# Equus caballus CIAO3 (Cytosolic iron-sulfur assembly component 3)

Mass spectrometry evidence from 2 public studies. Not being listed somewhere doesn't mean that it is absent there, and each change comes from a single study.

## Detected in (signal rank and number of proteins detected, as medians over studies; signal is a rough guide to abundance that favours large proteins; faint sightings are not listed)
right atrium  rank 1600 of 3000 (1 study)
left atrium  rank 1700 of 2800 (2 studies)
left ventricle  rank 1600 of 2700 (1 study)